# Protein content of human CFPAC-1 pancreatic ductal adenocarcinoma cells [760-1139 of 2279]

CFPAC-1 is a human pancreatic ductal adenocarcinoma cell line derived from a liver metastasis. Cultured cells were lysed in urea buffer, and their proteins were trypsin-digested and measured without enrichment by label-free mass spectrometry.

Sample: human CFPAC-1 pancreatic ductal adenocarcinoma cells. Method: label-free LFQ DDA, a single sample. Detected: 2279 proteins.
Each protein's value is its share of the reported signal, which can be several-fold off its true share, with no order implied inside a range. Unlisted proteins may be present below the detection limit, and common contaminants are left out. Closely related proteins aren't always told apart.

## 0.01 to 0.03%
symbol	name
A6NN80	
ABCE1	ATP-binding cassette sub-family E member 1
ACAT1	Acetyl-CoA acetyltransferase, mitochondrial
ACAT2	Acetyl-CoA acetyltransferase, cytosolic
ACBD3	Golgi resident protein GCP60
ACIN1	Apoptotic chromatin condensation inducer in the nucleus
ACOT7	Cytosolic acyl coenzyme A thioester hydrolase
ACOT9	Acyl-coenzyme A thioesterase 9, mitochondrial
ACSF2	Medium-chain acyl-CoA ligase ACSF2, mitochondrial
ACSL4	Long-chain-fatty-acid--CoA ligase 4
ADAM10	Disintegrin and metalloproteinase domain-containing protein 10
ADAR	Double-stranded RNA-specific adenosine deaminase
ADSS2	Adenylosuccinate synthetase isozyme 2
AGPS	Alkyldihydroxyacetonephosphate synthase, peroxisomal
AGRN	Agrin
AIFM1	Apoptosis-inducing factor 1, mitochondrial
AKR7A2	Aflatoxin B1 aldehyde reductase member 2
ALDH18A1	Delta-1-pyrroline-5-carboxylate synthase
ALYREF	THO complex subunit 4
ANP32E	Acidic leucine-rich nuclear phosphoprotein 32 family member E
ANXA10	Annexin A10
AP2A1	AP-2 complex subunit alpha-1
APLP2	Amyloid beta precursor like protein 2
APOL2	Apolipoprotein L2
APP	Amyloid-beta precursor protein
ARFIP1	Arfaptin-1
ARHGDIB	Rho GDP-dissociation inhibitor 2
ARPC4	Actin-related protein 2/3 complex subunit 4
ASL	Argininosuccinate lyase
ASNS	Asparagine synthetase [glutamine-hydrolyzing]
ASS1	Argininosuccinate synthase
ATAD1	Outer mitochondrial transmembrane helix translocase
ATAD3A	ATPase family AAA domain-containing protein 3A
ATL3	Atlastin-3
ATP1B1	Sodium/potassium-transporting ATPase subunit beta-1
ATP5PD	ATP synthase peripheral stalk subunit d, mitochondrial
BID	BH3-interacting domain death agonist
BPNT1	3'(2'),5'-bisphosphate nucleotidase 1
BSG	Basigin
BTF3	Transcription factor BTF3
C1QBP	Complement component 1 Q subcomponent-binding protein, mitochondrial
CAB39	Calcium-binding protein 39
CAPRIN1	Caprin-1
CARHSP1	Calcium-regulated heat-stable protein 1
CDC37	Hsp90 co-chaperone Cdc37
CDK1	Cyclin-dependent kinase 1
CDV3	Protein CDV3 homolog
CLINT1	Clathrin interactor 1
CLTB	Clathrin light chain B
CNN2	Calponin-2
COPE	Coatomer subunit epsilon
COX5A	Cytochrome c oxidase subunit 5A, mitochondrial
CPD	Carboxypeptidase D
CPNE1	Copine-1
CPNE3	Copine-3
CPT1A	Carnitine O-palmitoyltransferase 1, liver isoform
CSDE1	Cold shock domain-containing protein E1
CSNK2A1/CSNK2A3	Casein kinase II subunit alpha
CTBP1	C-terminal-binding protein 1
CTPS1	CTP synthase 1
CTSZ	Cathepsin Z
CYB5B	Cytochrome b5 type B
CYFIP1	Cytoplasmic FMR1-interacting protein 1
CYRIB	CYFIP-related Rac1 interactor B
DAZAP1	DAZ-associated protein 1
DCTN1	Dynactin subunit 1
DDAH2	Putative hydrolase DDAH2
DDX21	Nucleolar RNA helicase 2
DDX46	Probable ATP-dependent RNA helicase DDX46
DENR	Density-regulated protein
DKC1	H/ACA ribonucleoprotein complex subunit DKC1
DLAT	Dihydrolipoyllysine-residue acetyltransferase component of pyruvate dehydrogenase complex, mitochondrial
DNAJA1	DnaJ homolog subfamily A member 1
DNAJB1	DnaJ homolog subfamily B member 1
DNAJC3	DnaJ homolog subfamily C member 3
DPP3	Dipeptidyl peptidase 3
DTYMK	Thymidylate kinase
DUT	Deoxyuridine 5'-triphosphate nucleotidohydrolase, mitochondrial
DYNC1I2	Cytoplasmic dynein 1 intermediate chain 2
E9PGF7	
EHD4	EH domain-containing protein 4
EIF1	Eukaryotic translation initiation factor 1
EIF3G	Eukaryotic translation initiation factor 3 subunit G
EIF3H	Eukaryotic translation initiation factor 3 subunit H
EIF3K	Eukaryotic translation initiation factor 3 subunit K
EIF3M	Eukaryotic translation initiation factor 3 subunit M
EIF4A3	Eukaryotic initiation factor 4A-III
EIF4B	Eukaryotic translation initiation factor 4B
ELAVL1	ELAV-like protein 1
ELOC	Elongin-C
EPB41L1	Band 4.1-like protein 1
EPHA2	Ephrin type-A receptor 2
EPS8L2	Epidermal growth factor receptor kinase substrate 8-like protein 2
ESD	S-formylglutathione hydrolase
ESYT1	Extended synaptotagmin-1
ETF1	Eukaryotic peptide chain release factor subunit 1
EVPL	Envoplakin
EWSR1	RNA-binding protein EWS
FAF2	FAS-associated factor 2
FBL	rRNA 2'-O-methyltransferase fibrillarin
FBLN1	Fibulin-1
FDFT1	Squalene synthase
FEN1	Flap endonuclease 1
FLOT1	Flotillin-1
FUBP3	Far upstream element-binding protein 3
FXR1	RNA-binding protein FXR1
GALE	UDP-glucose 4-epimerase
GBP1	Guanylate-binding protein 1
GDA	Guanine deaminase
GDI1	Rab GDP dissociation inhibitor alpha
GLG1	Golgi apparatus protein 1
GLOD4	Glyoxalase domain-containing protein 4
GMDS	GDP-mannose 4,6 dehydratase
GNB2	Guanine nucleotide-binding protein G(I)/G(S)/G(T) subunit beta-2
GRN	Progranulin
GRPEL1	GrpE protein homolog 1, mitochondrial
GSTK1	Glutathione S-transferase kappa 1
GTF2I	General transcription factor II-I
HADH	Hydroxyacyl-coenzyme A dehydrogenase, mitochondrial
HARS1	Histidine--tRNA ligase, cytoplasmic
HMGN1	Non-histone chromosomal protein HMG-14
HNRNPDL	Heterogeneous nuclear ribonucleoprotein D-like
HNRNPUL1	Heterogeneous nuclear ribonucleoprotein U-like protein 1
HPCAL1	Hippocalcin-like protein 1
HSPH1	Heat shock protein 105 kDa
IARS2	Isoleucine--tRNA ligase, mitochondrial
IDE	Insulin-degrading enzyme
IDH3A	Isocitrate dehydrogenase [NAD] subunit alpha, mitochondrial
IGF2BP1	Insulin-like growth factor 2 mRNA-binding protein 1
IGF2BP2	Insulin-like growth factor 2 mRNA-binding protein 2
IPO7	Importin-7
ITGA2	Integrin alpha-2
ITGAV	Integrin alpha-V
ITGB6	Integrin beta-6
ITPA	Inosine triphosphate pyrophosphatase
JPT2	Jupiter microtubule associated homolog 2
KIF13B	Kinesin-like protein KIF13B
KLC1	Kinesin light chain 1
LAMA3	Laminin subunit alpha-3
LBR	Delta(14)-sterol reductase LBR
LONP1	Lon protease homolog, mitochondrial
LPP	Lipoma-preferred partner
LRBA	Lipopolysaccharide-responsive and beige-like anchor protein
LRRC47	Leucine-rich repeat-containing protein 47
MAPK1	Mitogen-activated protein kinase 1
MARCKSL1	MARCKS-related protein
MAT2A	S-adenosylmethionine synthase isoform type-2
MAT2B	Methionine adenosyltransferase 2 subunit beta
MCM2	DNA replication licensing factor MCM2
MCM7	DNA replication licensing factor MCM7
MELTF	Melanotransferrin
MESD	LRP chaperone MESD
METAP1	Methionine aminopeptidase 1
MGST3	Glutathione S-transferase 3, mitochondrial
MLPH	Melanophilin
MMP7	Matrilysin
MT-CO2	Cytochrome c oxidase subunit 2
MTDH	Protein LYRIC
MYDGF	Myeloid-derived growth factor
MYH14	Myosin-14
NAXE	NAD(P)H-hydrate epimerase
NDUFAB1	Acyl carrier protein, mitochondrial
NHERF1	Na(+)/H(+) exchange regulatory cofactor NHE-RF1
NIBAN2	Protein Niban 2
NMT1	Glycylpeptide N-tetradecanoyltransferase 1
NNT	NAD(P) transhydrogenase, mitochondrial
NOP58	Nucleolar protein 58
NPC2	NPC intracellular cholesterol transporter 2
NSF	Vesicle-fusing ATPase
NT5E	5'-nucleotidase
NUCB1	Nucleobindin-1
NUDT21	Cleavage and polyadenylation specificity factor subunit 5
OGDH	2-oxoglutarate dehydrogenase complex component E1
OXCT1	Succinyl-CoA:3-ketoacid coenzyme A transferase 1, mitochondrial
PABPC4	Polyadenylate-binding protein 4
PAFAH1B2	Platelet-activating factor acetylhydrolase IB subunit alpha2
PAFAH1B3	Platelet-activating factor acetylhydrolase IB subunit alpha1
PAPSS2	Bifunctional 3'-phosphoadenosine 5'-phosphosulfate synthase 2
PCMT1	Protein-L-isoaspartate(D-aspartate) O-methyltransferase
PDHA1	Pyruvate dehydrogenase E1 component subunit alpha, somatic form, mitochondrial
PDHB	Pyruvate dehydrogenase E1 component subunit beta, mitochondrial
PFDN1	Prefoldin subunit 1
PFDN2	Prefoldin subunit 2
PFKL	ATP-dependent 6-phosphofructokinase, liver type
PGRMC1	Membrane-associated progesterone receptor component 1
PHGDH	D-3-phosphoglycerate dehydrogenase
PIK3AP1	Phosphoinositide 3-kinase adapter protein 1
PLAT	Tissue-type plasminogen activator
PLAU	Urokinase-type plasminogen activator
PLXNB2	Plexin-B2
PON2	Serum paraoxonase/arylesterase 2
POR	NADPH--cytochrome P450 reductase
PPIF	Peptidyl-prolyl cis-trans isomerase F, mitochondrial
PPM1G	Protein phosphatase 1G
PPP1CB	Serine/threonine-protein phosphatase PP1-beta catalytic subunit
PPP1R14B	Protein phosphatase 1 regulatory subunit 14B
PRMT1	Protein arginine N-methyltransferase 1
PRMT5	Protein arginine N-methyltransferase 5
PRPS1	Ribose-phosphate pyrophosphokinase 1
PSAT1	Phosphoserine aminotransferase
PSMA2	Proteasome subunit alpha type-2
PSMB3	Proteasome subunit beta type-3
PSMB7	Proteasome subunit beta type-7
PSMB8	Proteasome subunit beta type-8
PSMB9	Proteasome subunit beta type-9
PSMD10	26S proteasome non-ATPase regulatory subunit 10
PSMD12	26S proteasome non-ATPase regulatory subunit 12
PSMD3	26S proteasome non-ATPase regulatory subunit 3
PSMD6	26S proteasome non-ATPase regulatory subunit 6
PSMD7	26S proteasome non-ATPase regulatory subunit 7
PUF60	Poly(U)-binding-splicing factor PUF60
QDPR	Dihydropteridine reductase
RAB10	Ras-related protein Rab-10
RBBP4	Histone-binding protein RBBP4
RBM25	RNA-binding protein 25
RBM3	RNA-binding protein 3
RDX	Radixin
RNF213	E3 ubiquitin-protein ligase RNF213
RPL14	Large ribosomal subunit protein eL14
RPL24	Large ribosomal subunit protein eL24
RPL37A	Large ribosomal subunit protein eL43
RPS10/RPS10P5	Small ribosomal subunit protein eS10
RPS29	Small ribosomal subunit protein uS14
RPS6	Small ribosomal subunit protein eS6
S100A14	Protein S100-A14
SAFB	Scaffold attachment factor B1
SARG	Specifically androgen-regulated gene protein
SARNP	SAP domain-containing ribonucleoprotein
SARS1	Serine--tRNA ligase, cytoplasmic
SBDS	Ribosome maturation protein SBDS
SCFD1	Sec1 family domain-containing protein 1
SDF4	45 kDa calcium-binding protein
SEC13	Protein SEC13 homolog
SEC61B	Protein transport protein Sec61 subunit beta
SF1	Splicing factor 1
SF3A3	Splicing factor 3A subunit 3
SH3KBP1	SH3 domain-containing kinase-binding protein 1
SLC12A2	Solute carrier family 12 member 2
SLC25A1	Tricarboxylate transport protein, mitochondrial
SLIRP	SRA stem-loop-interacting RNA-binding protein, mitochondrial
SNRNP200	U5 small nuclear ribonucleoprotein 200 kDa helicase
SNRPA1	U2 small nuclear ribonucleoprotein A'
SNRPD1	Small nuclear ribonucleoprotein Sm D1
SNRPD3	Small nuclear ribonucleoprotein Sm D3
SNU13	NHP2-like protein 1
SNX6	Sorting nexin-6
SPCS2	Signal peptidase complex subunit 2
SPINT1	Kunitz-type protease inhibitor 1
SPINT2	Kunitz-type protease inhibitor 2
SQSTM1	Sequestosome-1
SRP72	Signal recognition particle subunit SRP72
SRP9	Signal recognition particle 9 kDa protein
SRRM2	Serine/arginine repetitive matrix protein 2
SRRT	Serrate RNA effector molecule homolog
SRSF6	Serine/arginine-rich splicing factor 6
SRSF9	Serine/arginine-rich splicing factor 9
SSR1	Translocon-associated protein subunit alpha
STAT1	Signal transducer and activator of transcription 1-alpha/beta
STAU1	Double-stranded RNA-binding protein Staufen homolog 1
STT3A	Dolichyl-diphosphooligosaccharide--protein glycosyltransferase subunit STT3A
SUCLG1	Succinate--CoA ligase [ADP/GDP-forming] subunit alpha, mitochondrial
TACSTD2	Tumor-associated calcium signal transducer 2
TARDBP	TAR DNA-binding protein 43
TECR	Very-long-chain enoyl-CoA reductase
TM9SF3	Transmembrane 9 superfamily member 3
TMEM63A	Mechanosensitive cation channel TMEM63A
TNPO1	Transportin-1
TOP1	DNA topoisomerase 1
TOR1AIP1	Torsin-1A-interacting protein 1
TTLL12	Tubulin--tyrosine ligase-like protein 12
TUBA4A	Tubulin alpha-4A chain
TWF2	Twinfilin-2
TXNDC12	Thioredoxin domain-containing protein 12
TXNL1	Thioredoxin-like protein 1
U2AF1	Splicing factor U2AF 35 kDa subunit
UBA6	Ubiquitin-like modifier-activating enzyme 6
UBAP2L	Ubiquitin-associated protein 2-like
UBE2D2	Ubiquitin-conjugating enzyme E2 D2
UBE2M	NEDD8-conjugating enzyme Ubc12
UBQLN1	Ubiquilin-1
UBR4	E3 ubiquitin-protein ligase UBR4
VAPA	Vesicle-associated membrane protein-associated protein A
VAPB	Vesicle-associated membrane protein-associated protein B/C
VASP	Vasodilator-stimulated phosphoprotein
VPS29	Vacuolar protein sorting-associated protein 29
XPO7	Exportin-7

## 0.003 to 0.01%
gene name	name
ABHD14B	Putative protein-lysine deacylase ABHD14B
ACADVL	Very long-chain specific acyl-CoA dehydrogenase, mitochondrial
AHCYL1	S-adenosylhomocysteine hydrolase-like protein 1
AIP	AH receptor-interacting protein
AKR1B1	Aldo-keto reductase family 1 member B1
ATXN2L	Ataxin-2-like protein
BLVRA	Biliverdin reductase A
BUB3	Mitotic checkpoint protein BUB3
CCAR2	Cell cycle and apoptosis regulator protein 2
CFL2	Cofilin-2
CHCHD3	MICOS complex subunit MIC19
CISD1	CDGSH iron-sulfur domain-containing protein 1
COX6A1	Cytochrome c oxidase subunit 6A1, mitochondrial
CSNK2B	Casein kinase II subunit beta
CZIB	CXXC motif containing zinc binding protein
DBNL	Drebrin-like protein
DDAH1	N(G),N(G)-dimethylarginine dimethylaminohydrolase 1
DNAJA2	DnaJ homolog subfamily A member 2
DUOX2	Dual oxidase 2
EDC4	Enhancer of mRNA-decapping protein 4
EIF2AK2	Interferon-induced, double-stranded RNA-activated protein kinase
EIF3F	Eukaryotic translation initiation factor 3 subunit F
EIF3J	Eukaryotic translation initiation factor 3 subunit J
EIF4A2	Eukaryotic initiation factor 4A-II
EIF4E	Eukaryotic translation initiation factor 4E
EIF4G2	Eukaryotic translation initiation factor 4 gamma 2
ENO2	Gamma-enolase
FAM120A	Constitutive coactivator of PPAR-gamma-like protein 1
FARSA	Phenylalanine--tRNA ligase alpha subunit
FKBP2	Peptidyl-prolyl cis-trans isomerase FKBP2
GGCT	Gamma-glutamylcyclotransferase
GNPDA1	Glucosamine-6-phosphate deaminase 1
GOLM1	Golgi membrane protein 1
HEXA	Beta-hexosaminidase subunit alpha
HMGB3	High mobility group protein B3
IL18	Interleukin-18
ISG15	Ubiquitin-like protein ISG15
LAMA5	Laminin subunit alpha-5
LAMB1	Laminin subunit beta-1
MAP2K2	Dual specificity mitogen-activated protein kinase kinase 2
MCCC2	Methylcrotonoyl-CoA carboxylase beta chain, mitochondrial
MCM5	DNA replication licensing factor MCM5
MCM6	DNA replication licensing factor MCM6
MCTS1	Malignant T-cell-amplified sequence 1
MGST1	Microsomal glutathione S-transferase 1
NAA15	N-alpha-acetyltransferase 15, NatA auxiliary subunit
NAP1L4	Nucleosome assembly protein 1-like 4
NDUFS1	NADH-ubiquinone oxidoreductase 75 kDa subunit, mitochondrial
NEDD8	Ubiquitin-like protein NEDD8
NOP56	Nucleolar protein 56
NUDT4	Diphosphoinositol polyphosphate phosphohydrolase 2
OAT	Ornithine aminotransferase, mitochondrial
PADI1	Protein-arginine deiminase type-1
PDAP1	28 kDa heat- and acid-stable phosphoprotein
PDCD5	Programmed cell death protein 5
PDCD6	Programmed cell death protein 6
PFDN6	Prefoldin subunit 6
PKP3	Plakophilin-3
PNPO	Pyridoxine-5'-phosphate oxidase
PPIL1	Peptidyl-prolyl cis-trans isomerase-like 1
PPP1R7	Protein phosphatase 1 regulatory subunit 7
PPT1	Palmitoyl-protein thioesterase 1
PSMB5	Proteasome subunit beta type-5
PTPN1	Tyrosine-protein phosphatase non-receptor type 1
RAB14	Ras-related protein Rab-14
RAC2	Ras-related C3 botulinum toxin substrate 2
RALB	Ras-related protein Ral-B
RANBP2	E3 SUMO-protein ligase RanBP2
RCN2	Reticulocalbin-2
RDH11	Retinol dehydrogenase 11
REEP5	Receptor expression-enhancing protein 5
SDHB	Succinate dehydrogenase [ubiquinone] iron-sulfur subunit, mitochondrial
SEC24C	Protein transport protein Sec24C
SHTN1	Shootin-1
SKP1	S-phase kinase-associated protein 1
SLC25A6	ADP/ATP translocase 3
SLC3A2	Amino acid transporter heavy chain SLC3A2
SLK	STE20-like serine/threonine-protein kinase
SMC1A	Structural maintenance of chromosomes protein 1A
SRM	Spermidine synthase
SRP68	Signal recognition particle subunit SRP68
STAT3	Signal transducer and activator of transcription 3
SUCLG2	Succinate--CoA ligase [GDP-forming] subunit beta, mitochondrial
TAPBP	Tapasin
TCOF1	Treacle protein
TRA2B	Transformer-2 protein homolog beta
TRAM1	Translocating chain-associated membrane protein 1
TWF1	Twinfilin-1
UBE2I	SUMO-conjugating enzyme UBC9
UBE2K	Ubiquitin-conjugating enzyme E2 K
USP5	Ubiquitin carboxyl-terminal hydrolase 5
VAMP8	Vesicle-associated membrane protein 8
VBP1	Prefoldin subunit 3
VPS26A	Vacuolar protein sorting-associated protein 26A